**Clostridioides difficile CD630_36070, Iron-sulfur assembly protein**

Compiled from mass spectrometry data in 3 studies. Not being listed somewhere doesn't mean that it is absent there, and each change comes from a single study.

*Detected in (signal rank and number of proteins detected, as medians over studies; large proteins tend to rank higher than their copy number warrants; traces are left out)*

- cultured cells (Clostridioides difficile with Agathobacter rectalis) [rank 370 of 1700 (1 study)]
- cultured cells [rank 580 of 1600 (3 studies, 470 to 670)]

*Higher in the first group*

- co-culture with Agathobacter rectalis vs mono-culture — Clostridioides difficile 630 grown anaerobically in mGAM medium — 2.2-fold (n=4)